== rplU Large ribosomal subunit protein bL21 in Vibrio cholerae ==

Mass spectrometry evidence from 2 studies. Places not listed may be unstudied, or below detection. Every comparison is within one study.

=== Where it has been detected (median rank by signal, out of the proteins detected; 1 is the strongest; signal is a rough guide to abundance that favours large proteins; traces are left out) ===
• cultured cells — no. 44 of 2200 (1 study)

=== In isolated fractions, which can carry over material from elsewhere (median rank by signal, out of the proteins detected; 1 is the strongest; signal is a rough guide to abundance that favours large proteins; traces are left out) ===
• cultured cells, membranes — no. 260 of 1700 (1 study)

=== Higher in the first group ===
• Vibrio cholerae cells | luxO and hapR double knockout vs luxO knockout | 1.7× (n=4)

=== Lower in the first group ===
• Vibrio cholerae cells | rpoN knockout vs wild type | 1.4× (n=4)
• Vibrio cholerae cells | luxO knockout vs wild type | 1.7× (n=4)
• Vibrio cholerae N16961 cells | hapR complemented vs parent strain | 1.3× (n=4)